**Cavia porcellus MTCH2, Uncharacterized protein**

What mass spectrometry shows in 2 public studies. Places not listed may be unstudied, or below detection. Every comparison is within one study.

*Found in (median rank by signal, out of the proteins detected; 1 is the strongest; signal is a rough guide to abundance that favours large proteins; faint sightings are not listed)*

cochlea  #440 of 1300 (1 study)
retina  #1900 of 6600 (1 study)
sclera  #2300 of 6100 (1 study)
choroid  #2700 of 6700 (1 study)